## Pseudomonas aeruginosa PA4498 Probable metallopeptidase

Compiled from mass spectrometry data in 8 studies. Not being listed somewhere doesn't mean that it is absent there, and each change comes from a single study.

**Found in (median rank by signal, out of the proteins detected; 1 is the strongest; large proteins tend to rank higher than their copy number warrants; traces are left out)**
* cultured cells	no. 1100 of 3300 (7 studies, 730 to 1500)
* cultured cells (Pseudomonas aeruginosa with Pseudomonas phage phiKZ)	no. 1500 of 3300 (1 study)
* cultured cells (Pseudomonas aeruginosa with Pseudomonas phage WCHPA-P1)	no. 2100 of 3400 (1 study)